Canis lupus TARS1 (Threonyl-tRNA synthetase)

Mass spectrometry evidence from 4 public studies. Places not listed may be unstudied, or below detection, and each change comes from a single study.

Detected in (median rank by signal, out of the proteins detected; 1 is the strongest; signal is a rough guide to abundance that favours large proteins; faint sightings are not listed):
- mammary tumor — no. 660 of 2000 (1 study)
- MDCK cells (Canis lupus familiaris with Influenza A virus) — no. 630 of 1300 (1 study)
- endothelial colony-forming cells — no. 1600 of 7200 (1 study)
- SI-6 cells (Canis lupus familiaris with Influenza A virus) — no. 890 of 1300 (1 study)

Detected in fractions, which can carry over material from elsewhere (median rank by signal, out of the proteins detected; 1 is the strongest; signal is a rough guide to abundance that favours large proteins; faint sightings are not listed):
- distal colon, mucus — no. 960 of 3600 (1 study)
- duodenum, mucus — no. 960 of 3300 (1 study)